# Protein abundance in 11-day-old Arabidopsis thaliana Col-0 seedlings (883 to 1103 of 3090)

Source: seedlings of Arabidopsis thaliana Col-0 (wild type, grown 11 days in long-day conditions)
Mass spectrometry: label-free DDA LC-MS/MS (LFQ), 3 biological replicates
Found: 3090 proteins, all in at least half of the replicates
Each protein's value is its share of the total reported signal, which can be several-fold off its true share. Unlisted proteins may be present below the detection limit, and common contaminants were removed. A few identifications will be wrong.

883. ADK1 Adenosine kinase 1 — 97 ppm
884. STIC2 Nucleoid-associated protein At2g24020, chloroplastic — 97 ppm
885. PGR5 Protein PROTON GRADIENT REGULATION 5, chloroplastic — 97 ppm
886. AT4G38220 Peptidase M20/M25/M40 family protein — 97 ppm
887. AT2G35040 AICARFT/IMPCHase bienzyme family protein — 97 ppm
888. GLYR2 Glyoxylate/succinic semialdehyde reductase 2, chloroplastic — 97 ppm
889. At5g14590 Isocitrate dehydrogenase [NADP], chloroplastic/mitochondrial — 97 ppm
890. SYNO Asparagine--tRNA ligase, chloroplastic/mitochondrial — 96 ppm
891. PIN1 Peptidyl-prolyl cis-trans isomerase Pin1 — 96 ppm
892. AT3G61870 unknown protein — 96 ppm
893. At1g54500 Rubredoxin-like superfamily protein — 96 ppm
894. PDIL1-2 Protein disulfide isomerase-like 1-2 — 96 ppm
895. ALDH5F1 Succinate-semialdehyde dehydrogenase, mitochondrial — 96 ppm
896. At4g30010 unknown protein — 95 ppm
897. PIFI Protein POST-ILLUMINATION CHLOROPHYLL FLUORESCENCE INCREASE, chloroplastic — 95 ppm
898. NAGK Acetylglutamate kinase, chloroplastic — 95 ppm
899. TUBB6 Tubulin beta-6 chain — 95 ppm
900. At4g15545 Uncharacterized protein At4g15545 — 94 ppm
901. FOLD2 Bifunctional protein FolD 2 — 94 ppm
902. RPN2 Dolichyl-diphosphooligosaccharide--protein glycosyltransferase subunit 2 — 94 ppm
903. SAHH2 Adenosylhomocysteinase 2 — 94 ppm
904. DRP1A Phragmoplastin DRP1A — 94 ppm
905. MAP1B Methionine aminopeptidase 1B, chloroplastic — 94 ppm
906. RPL28C Large ribosomal subunit protein eL28y — 94 ppm
907. DXS 1-deoxy-D-xylulose-5-phosphate synthase, chloroplastic — 94 ppm
908. OST48 Dolichyl-diphosphooligosaccharide--protein glycosyltransferase 48 kDa subunit — 94 ppm
909. At5g06060 Tropinone reductase homolog At5g06060 — 94 ppm
910. SBE2.2 1,4-alpha-glucan-branching enzyme 2-2, chloroplastic/amyloplastic — 93 ppm
911. BTF3 Basic transcription factor 3 — 93 ppm
912. ndhF NAD(P)H-quinone oxidoreductase subunit 5, chloroplastic — 93 ppm
913. OVA3 Glutamate--tRNA ligase, chloroplastic/mitochondrial — 93 ppm
914. AIM1 Peroxisomal fatty acid beta-oxidation multifunctional protein AIM1 — 93 ppm
915. TIF4A-3 Eukaryotic initiation factor 4A-3 — 93 ppm, detected in 2 of 3
916. TIC22 Protein TIC 22, chloroplastic — 93 ppm
917. PAA1 Proteasome subunit alpha type-6-A — 93 ppm
918. GDH1 Glutamate dehydrogenase 1 — 93 ppm
919. At2g42690 Phospholipase A1-IIdelta — 93 ppm
920. UGT75B1 UDP-glycosyltransferase 75B1 — 92 ppm
921. RPL31C/RPL31B/RPL31A Large ribosomal subunit protein eL31x — 92 ppm
922. EMB3004 Bifunctional 3-dehydroquinate dehydratase/shikimate dehydrogenase, chloroplastic — 92 ppm
923. PBG1 Proteasome subunit beta type-4 — 92 ppm
924. APP2 Aminopeptidase P2 — 92 ppm
925. At5g47030 ATP synthase subunit delta', mitochondrial — 91 ppm
926. SOX Sulfite oxidase — 91 ppm
927. GRXC2 Glutaredoxin-C2 — 91 ppm
928. NAP1;1 Nucleosome assembly protein 1;1 — 91 ppm
929. AT3G11930 Adenine nucleotide alpha hydrolases-like superfamily protein — 91 ppm
930. ACCT2 Acetyl-CoA acetyltransferase 2 — 91 ppm
931. PHOT2 Phototropin-2 — 90 ppm
932. At3g28270 UPF0496 protein At3g28270 — 90 ppm
933. ACX1 Peroxisomal acyl-coenzyme A oxidase 1 — 90 ppm
934. At5g05010 Coatomer subunit delta — 90 ppm
935. At1g52740/At4g13570/H2AV/… Probable histone H2A variant 3 — 90 ppm
936. RPL19A Large ribosomal subunit protein eL19x — 89 ppm
937. ISPF 2-C-methyl-D-erythritol 2,4-cyclodiphosphate synthase, chloroplastic — 89 ppm
938. At1g57770 FAD/NAD(P)-binding oxidoreductase family protein — 89 ppm
939. AT3G02200 Proteasome component (PCI) domain protein — 89 ppm
940. PDF1B Peptide deformylase 1B, chloroplastic/mitochondrial — 89 ppm
941. IMDH1 3-isopropylmalate dehydrogenase 1, chloroplastic — 89 ppm
942. TUBA6 Tubulin alpha-6 chain — 89 ppm
943. RPS3C Small ribosomal subunit protein uS3x — 89 ppm, detected in 2 of 3
944. At5g16400 Thioredoxin F2, chloroplastic — 88 ppm
945. STR1 Thiosulfate/3-mercaptopyruvate sulfurtransferase 1, mitochondrial — 87 ppm
946. AHASS1 Acetolactate synthase small subunit 1, chloroplastic — 87 ppm
947. UCR1-1/UCR1-2 Cytochrome b-c1 complex subunit Rieske-1, mitochondrial — 87 ppm
948. PPC1 Phosphoenolpyruvate carboxylase 1 — 87 ppm
949. At3g12800 Peroxisomal 2,4-dienoyl-CoA reductase [(3E)-enoyl-CoA-producing] — 87 ppm
950. ycf4 Photosystem I assembly protein Ycf4 — 87 ppm
951. SKU5 Monocopper oxidase-like protein SKU5 — 87 ppm
952. AT2G26740.1 soluble epoxide hydrolase — 87 ppm
953. BFRUCT4 Acid beta-fructofuranosidase 4, vacuolar — 87 ppm
954. At4g33760 Aspartate--tRNA ligase, chloroplastic/mitochondrial — 87 ppm
955. SSU1 3-isopropylmalate dehydratase small subunit 1 — 87 ppm
956. UGT88A1 UDP-glycosyltransferase 88A1 — 86 ppm
957. RPL10AB Large ribosomal subunit protein uL1y — 86 ppm
958. ABCI6 ABC transporter I family member 6, chloroplastic — 86 ppm
959. ALDH10A8 Aminoaldehyde dehydrogenase ALDH10A8, chloroplastic — 86 ppm
960. RPN6 26S proteasome non-ATPase regulatory subunit 11 homolog — 86 ppm
961. SCPL8 Serine carboxypeptidase-like 8 — 85 ppm
962. CLPP6 ATP-dependent Clp protease proteolytic subunit 6, chloroplastic — 85 ppm
963. At3g12345 unknown protein — 85 ppm
964. RPS15A/RPS15D/RPS15E/… Small ribosomal subunit protein uS19u — 85 ppm
965. DGR2 Protein DUF642 L-GALACTONO-1,4-LACTONE-RESPONSIVE GENE 2 — 85 ppm
966. At1g08110 Lactoylglutathione lyase — 85 ppm
967. At5g08300 Succinate--CoA ligase [ADP-forming] subunit alpha-1, mitochondrial — 85 ppm
968. NAD7 NADH dehydrogenase [ubiquinone] iron-sulfur protein 2 — 84 ppm
969. At3g49470 Nascent polypeptide-associated complex subunit alpha-like protein 2 — 84 ppm
970. At5g52840 Probable NADH dehydrogenase [ubiquinone] 1 alpha subcomplex subunit 5, mitochondrial — 84 ppm
971. SPDSYN2 Spermidine synthase 2 — 84 ppm
972. AT5G12950 Putative glycosyl hydrolase of unknown function (DUF1680) — 84 ppm
973. KIN14A Kinesin-like protein KIN-14A — 84 ppm
974. RER4 Protein RETICULATA-RELATED 4, chloroplastic — 84 ppm
975. ndhI NAD(P)H-quinone oxidoreductase subunit I, chloroplastic — 83 ppm
976. HS1 Stress-response A/B barrel domain-containing protein HS1 — 83 ppm
977. PAP26 Bifunctional purple acid phosphatase 26 — 83 ppm
978. CP31B RNA-binding protein CP31B, chloroplastic — 83 ppm
979. ndhO NAD(P)H-quinone oxidoreductase subunit O, chloroplastic — 83 ppm
980. At2g33210 Chaperonin CPN60-like 1, mitochondrial — 83 ppm
981. TUBB4 Tubulin beta-4 chain — 83 ppm
982. AKR4C8 Aldo-keto reductase family 4 member C8 — 83 ppm
983. RPP2A Large ribosomal subunit protein P2z — 83 ppm
984. At1g73110 P-loop containing nucleoside triphosphate hydrolases superfamily protein — 82 ppm
985. At5g19370 Rhodanese-like/PpiC domain-containing protein 12, chloroplastic — 82 ppm
986. ACS Acetyl-coenzyme A synthetase, chloroplastic/glyoxysomal — 82 ppm
987. THIC Phosphomethylpyrimidine synthase, chloroplastic — 82 ppm
988. EDD1 Glycine--tRNA ligase, chloroplastic/mitochondrial 2 — 82 ppm
989. TIF3H1 Eukaryotic translation initiation factor 3 subunit H — 82 ppm
990. At2g44050 6,7-dimethyl-8-ribityllumazine synthase, chloroplastic — 82 ppm
991. IMDH3 3-isopropylmalate dehydrogenase 3, chloroplastic — 82 ppm
992. HCF101 Fe-S cluster assembly factor HCF101, chloroplastic — 82 ppm
993. CHC1 Clathrin heavy chain 1 — 82 ppm
994. PAT Bifunctional aspartate aminotransferase and glutamate/aspartate-prephenate aminotransferase — 81 ppm
995. PBB1/PBB2 Proteasome subunit beta type-7-A — 81 ppm
996. AT5G60160.1 Zn-dependent exopeptidases superfamily protein — 81 ppm
997. CBR1 NADH--cytochrome b5 reductase 1 — 81 ppm
998. rpl20 Large ribosomal subunit protein bL20c — 81 ppm
999. RPN10 26S proteasome non-ATPase regulatory subunit 4 homolog — 81 ppm
1000. RPL22C Large ribosomal subunit protein eL22y — 81 ppm
1001. RPL35A Large ribosomal subunit protein uL29z — 80 ppm
1002. STP1 Sugar transport protein 1 — 80 ppm
1003. At2g32240 FUNCTIONS IN: molecular_function unknown — 80 ppm
1004. UBC8/UBC10/UBC9/… Ubiquitin-conjugating enzyme E2 8 — 80 ppm
1005. DHAR2 Glutathione S-transferase DHAR2 — 80 ppm
1006. CEQORH Chloroplast envelope quinone oxidoreductase homolog — 80 ppm
1007. ASP3 Aspartate aminotransferase 3, chloroplastic — 80 ppm
1008. CLPC2 Chaperone protein ClpC2, chloroplastic — 80 ppm
1009. PHB3 Prohibitin-3, mitochondrial — 79 ppm
1010. SAM1 S-adenosylmethionine synthase 1 — 79 ppm
1011. PYRB Aspartate carbamoyltransferase, chloroplastic — 79 ppm
1012. PMM Phosphomannomutase — 79 ppm
1013. RPS10C Small ribosomal subunit protein eS10x — 79 ppm
1014. RPS3B Small ribosomal subunit protein uS3y — 78 ppm
1015. AT3G53990.1 Adenine nucleotide alpha hydrolases-like superfamily protein — 78 ppm
1016. ALEU Thiol protease aleurain — 78 ppm
1017. PAB Protein IN CHLOROPLAST ATPASE BIOGENESIS, chloroplastic — 78 ppm
1018. GDI2 Guanosine nucleotide diphosphate dissociation inhibitor 2 — 78 ppm
1019. rpoB DNA-directed RNA polymerase subunit beta — 77 ppm
1020. KPNB1 Importin subunit beta-1 — 77 ppm
1021. PMD2 Peroxisomal and mitochondrial division factor 2 — 77 ppm
1022. FLA1 Fasciclin-like arabinogalactan protein 1 — 77 ppm
1023. P67 Pentatricopeptide repeat-containing protein At4g16390, chloroplastic — 77 ppm
1024. At5g19440 NAD(P)-binding Rossmann-fold superfamily protein — 77 ppm
1025. ASNAP2 Alpha-soluble NSF attachment protein 2 — 77 ppm
1026. AMI1 Amidase 1 — 77 ppm
1027. ASP2 Aspartate aminotransferase, cytoplasmic isozyme 1 — 77 ppm
1028. NEET CDGSH iron-sulfur domain-containing protein NEET — 76 ppm
1029. At5g45170 Haloacid dehalogenase-like hydrolase (HAD) superfamily protein — 76 ppm
1030. At3g12260 NADH dehydrogenase [ubiquinone] 1 alpha subcomplex subunit 6 — 76 ppm
1031. At5g48480 Uncharacterized protein At5g48480 — 76 ppm
1032. STR11 Rhodanese-like domain-containing protein 11, chloroplastic — 76 ppm
1033. HDT2 Histone deacetylase HDT2 — 75 ppm
1034. AT1G03220.1 Eukaryotic aspartyl protease family protein — 75 ppm
1035. At3g23450 unknown protein — 75 ppm
1036. PEX11D Peroxisomal membrane protein 11D — 75 ppm
1037. SUR1 S-alkyl-thiohydroximate lyase SUR1 — 74 ppm
1038. OVA4 Tryptophan--tRNA ligase, chloroplastic/mitochondrial — 74 ppm
1039. GRXS12 Monothiol glutaredoxin-S12, chloroplastic — 74 ppm
1040. FTRA2 Ferredoxin-thioredoxin reductase subunit A2, chloroplastic — 74 ppm
1041. ACLA-1 ATP-citrate synthase alpha chain protein 1 — 74 ppm
1042. CAP1 Cyclase-associated protein 1 — 74 ppm
1043. COX6B-1 Cytochrome c oxidase subunit 6b-1 — 74 ppm
1044. RGP2 UDP-arabinopyranose mutase 2 — 74 ppm
1045. TOC33 Translocase of chloroplast 33, chloroplastic — 73 ppm
1046. At4g29120 Probable 3-hydroxyisobutyrate dehydrogenase-like 1, mitochondrial — 73 ppm
1047. ndhM NAD(P)H-quinone oxidoreductase subunit M, chloroplastic — 73 ppm
1048. APS2 ATP sulfurylase 2 — 73 ppm
1049. MMT1 Methionine S-methyltransferase — 73 ppm
1050. PSA3 Photosystem I assembly factor PSA3, chloroplastic — 73 ppm
1051. LHCA6 Photosystem I chlorophyll a/b-binding protein 6, chloroplastic — 73 ppm
1052. HSP90-6 Heat shock protein 90-6, mitochondrial — 73 ppm
1053. TSN1 Ribonuclease TUDOR 1 — 73 ppm
1054. PER34 Peroxidase 34 — 73 ppm
1055. UVR8 Ultraviolet-B receptor UVR8 — 73 ppm
1056. RANBP1A Ran-binding protein 1 homolog a — 73 ppm
1057. HSBP Heat shock factor-binding protein — 73 ppm
1058. XTH7 Probable xyloglucan endotransglucosylase/hydrolase protein 7 — 73 ppm
1059. SBP1 Selenium-binding protein 1 — 73 ppm
1060. BAG7 BAG family molecular chaperone regulator 7 — 73 ppm
1061. NIT3 Nitrilase 3 — 73 ppm
1062. CCB1 Protein COFACTOR ASSEMBLY OF COMPLEX C SUBUNIT B CCB1, chloroplastic — 72 ppm
1063. AIR12 Auxin-induced in root cultures protein 12 — 72 ppm
1064. RPS13B Small ribosomal subunit protein uS15y — 72 ppm
1065. FKFBP 6-phosphofructo-2-kinase/fructose-2,6-bisphosphatase — 72 ppm
1066. EMB2768 Tyrosine--tRNA ligase, chloroplastic/mitochondrial — 72 ppm
1067. GAMMACA2 Gamma carbonic anhydrase 2, mitochondrial — 72 ppm
1068. PMI1 Protein PLASTID MOVEMENT IMPAIRED 1 — 72 ppm
1069. TATB Sec-independent protein translocase protein TATB, chloroplastic — 71 ppm
1070. GAL1 Galactokinase — 71 ppm
1071. PLC2 Phosphoinositide phospholipase C 2 — 71 ppm
1072. FLA7 Fasciclin-like arabinogalactan protein 7 — 71 ppm
1073. DVR Divinyl chlorophyllide a 8-vinyl-reductase, chloroplastic — 71 ppm
1074. At1g02150 Pentatricopeptide repeat-containing protein At1g02150 — 71 ppm
1075. YMF19 ATP synthase protein YMF19 — 70 ppm
1076. PGD1 6-phosphogluconate dehydrogenase, decarboxylating 1, chloroplastic — 70 ppm
1077. At5g26710 Glutamate--tRNA ligase, cytoplasmic — 70 ppm
1078. GBSS1 Granule-bound starch synthase 1, chloroplastic/amyloplastic — 70 ppm
1079. RPS31 Small ribosomal subunit protein bTHXc — 70 ppm
1080. MP3 Probable steroid-binding protein 3 — 70 ppm
1081. At5g13030 unknown protein — 69 ppm
1082. ATP1 Probable pterin-4-alpha-carbinolamine dehydratase, chloroplastic — 69 ppm
1083. At2g40660 Nucleic acid-binding, OB-fold-like protein — 69 ppm
1084. AARE Acylamino-acid-releasing enzyme — 69 ppm
1085. NMT2 Phosphoethanolamine N-methyltransferase 2 — 69 ppm
1086. OVA2 Isoleucine--tRNA ligase, chloroplastic/mitochondrial — 69 ppm
1087. ABCI7 Protein ABCI7, chloroplastic — 69 ppm
1088. PGD3 6-phosphogluconate dehydrogenase, decarboxylating 3, chloroplastic — 69 ppm
1089. At1g33810 unknown protein — 69 ppm
1090. rpoA DNA-directed RNA polymerase subunit alpha — 69 ppm
1091. PPD4 PsbP domain-containing protein 4, chloroplastic — 68 ppm
1092. NLP3 Omega-amidase, chloroplastic — 68 ppm
1093. At4g17560 Large ribosomal subunit protein bL19cz — 68 ppm
1094. CPK3 Calcium-dependent protein kinase 3 — 68 ppm
1095. GSTU17 Glutathione S-transferase U17 — 68 ppm
1096. At4g13200 Uncharacterized protein At4g13200, chloroplastic — 68 ppm
1097. LACS9 Long chain acyl-CoA synthetase 9, chloroplastic — 68 ppm
1098. CYS6 Cysteine proteinase inhibitor 6 — 68 ppm
1099. CLB Calcium-dependent lipid-binding protein — 68 ppm
1100. ACLA-3 ATP-citrate synthase alpha chain protein 3 — 68 ppm
1101. CYN Cyanate hydratase — 68 ppm
1102. At2g21960 unknown protein — 68 ppm
1103. VAMP721/VAMP722/VAMP726/… Vesicle-associated membrane protein 721 — 68 ppm